Dmel\CG11980 (RE51612p) in Drosophila melanogaster

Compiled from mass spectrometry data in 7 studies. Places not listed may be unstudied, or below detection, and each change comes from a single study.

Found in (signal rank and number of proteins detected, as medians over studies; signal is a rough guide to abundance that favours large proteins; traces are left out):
larva  #650 of 5000 (1 study)
prepupa  #970 of 6900 (1 study)
whole body  #820 of 4300 (2 studies, 730 to 920)
flight muscle  #1200 of 2200 (1 study)
male accessory gland  #1100 of 1600 (1 study)

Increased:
P. entomophila infection (6 h) vs uninfected [dissected guts of adult male Drosophila melanogaster]: 1.5-fold (n=5)
P. entomophila infection (16 h) vs uninfected [dissected guts of adult male Drosophila melanogaster]: 1.6-fold (n=5)
P. entomophila infection (16 h) vs uninfected [dissected guts of adult female Drosophila melanogaster]: 2.1-fold (n=5)

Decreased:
salm knockdown vs wild type [indirect flight muscles of adult Drosophila melanogaster]: 1.5-fold (n=2)